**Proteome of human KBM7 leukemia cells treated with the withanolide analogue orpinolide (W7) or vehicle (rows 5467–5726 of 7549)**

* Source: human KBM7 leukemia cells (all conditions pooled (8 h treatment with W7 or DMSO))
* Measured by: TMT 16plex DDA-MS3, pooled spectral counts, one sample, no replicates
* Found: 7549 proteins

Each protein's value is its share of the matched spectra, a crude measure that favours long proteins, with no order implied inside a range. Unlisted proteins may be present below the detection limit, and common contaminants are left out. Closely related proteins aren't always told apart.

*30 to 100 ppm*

* ABCB1
* ABCB8
* ACD
* ACTN2
* ACTR5
* ADGRL3
* AGFG1
* AGO1
* AGO3
* ALG10
* ALG6
* ALG8
* ANKIB1
* ANKRD12
* AP5Z1
* APOO
* ARB2A
* ARF6
* ARL6
* ARL8B
* ATG4C
* ATL1
* BAHD1
* BCL7C
* BIRC5
* BRPF3
* BUD23
* CCNDBP1
* CCNL1
* CD40
* CD82
* CDC7
* CDIPT
* CDK2
* CDKN2B
* CEMIP2
* CENPS
* CEP295
* CHCHD2
* CHMP2B
* CIAO2A
* CIBAR1
* CLEC11A
* CLEC2B
* CLN6
* CNST
* CRPPA
* CSNK1G3
* CWC25
* DCAKD
* DCTN5
* DFFB
* DGKE
* DPY19L3
* DTNB
* DVL3
* DYNC2I1
* ECD
* EDEM3
* EMB
* ERCC6
* FAM20B
* FAM76A
* FBXO28
* FDX1
* FKBP11
* FKBP9
* GATC
* GATD1
* GCAT
* GCHFR
* GEN1
* GINS2
* GM2A
* GMPPB
* GOLGA1
* HABP4
* HLCS
* HSD17B7
* HSF2
* HSPA12A
* IFI35
* IL18
* IL2RA
* ING5
* INO80B
* INPP4B
* IRF2BPL
* IRS2
* ITGA9
* JARID2
* KIAA2013
* KLHDC4
* KLHL26
* KMT5A
* KYNU
* LCORL
* LENG1
* LGALS3
* LMBR1
* LPCAT3
* LRRC8E
* LRRCC1
* LRRK1
* LZTS2
* MACROH2A2
* MALSU1
* MAN1A2
* MAN1B1
* MAP4K1
* MAPK7
* MAPKAPK2
* MED22
* MED25
* MEMO1
* MGAT1
* MLLT10
* MRPL24
* MRPS17
* MRPS28
* MTBP
* MTFR1
* MTMR10
* MVK
* MXRA7
* MYADM
* MYBL2
* MYO1E
* MZB1
* NANP
* NCR3LG1
* NDEL1
* NDUFS6
* NECAP1
* NEDD4L
* NEDD9
* NEPRO
* NET1
* NEXN
* NFU1
* NGRN
* NIPA2
* NQO2
* NRGN
* NUDT4
* OGFOD3
* ORMDL3
* OVCA2
* PDE6D
* PDRG1
* PEF1
* PET100
* PEX3
* PHYH
* PI4K2B
* PICK1
* POLR2J
* PPFIBP2
* PPOX
* PPP1R3D
* PPP3CC
* PRKAB1
* PRRG1
* PUS7L
* Q9Y2S0, DNA-directed RNA polymerases I and III subunit RPAC2
* RAB3D
* RAPGEF2
* RBAK
* RBM23
* RBMXL1
* RCBTB2
* RCOR2
* REEP4
* RFT1
* RGS10
* RHEX
* RHPN2
* RMI1
* RNF115
* RNF34
* RPP25L
* RUFY3
* SAMD4B
* SARAF
* SCD
* SCO1
* SDC1
* SENP2
* SFMBT1
* SH3GLB2
* SHOC2
* SIRT7
* SKA1
* SKA2
* SLC26A6
* SLC2A13
* SLC30A7
* SLC31A1
* SLC5A3
* SLC7A2
* SLC9A1
* SMAP1
* SMARCD3
* SMCO4
* SMYD4
* SNAP47
* SNAPC3
* SNAPC4
* SNAPIN
* SNRK
* SOS2
* SP4
* SPATA20
* SPCS3
* SPRYD7
* SS18
* STK32C
* STX11
* STX16
* SYF2
* SYNE1
* SYNJ1
* TANK
* TAPT1
* TARBP2
* TBC1D8
* TCEAL8
* TCF3
* TFAP4
* TIMM10B
* TMOD2
* TMT1B
* TMUB1
* TNFRSF1A
* TNRC6C
* TOM1
* TOMM6
* TOMM7
* TPRKB
* TRA2A
* TRAF3IP1
* TRAK1
* WDCP
* WDR35
* WDR47
* WDR7
* WDR73
* XK
* YBX2
* YDJC
* ZBTB21
* ZC3H12A
* ZC3H12C
* ZCCHC7
* ZDHHC13
* ZNF277
* ZNF511
* ZNF691
* ZNF711
* ZNF845